## GAPC6 (Glyceraldehyde-3-phosphate dehydrogenase) in Triticum aestivum

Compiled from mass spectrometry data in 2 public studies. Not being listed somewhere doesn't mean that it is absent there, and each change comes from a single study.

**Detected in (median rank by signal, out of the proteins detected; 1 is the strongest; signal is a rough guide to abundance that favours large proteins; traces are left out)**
yeast bread (Triticum aestivum with Saccharomyces cerevisiae) — #120 of 1400 (1 study)
sourdough (microbial community with Triticum aestivum) — #180 of 2500 (1 study)
wheat flour — #160 of 1900 (1 study)
sourdough bread (microbial community with Triticum aestivum) — #170 of 1800 (1 study)
leaf — #88 of 140 (1 study)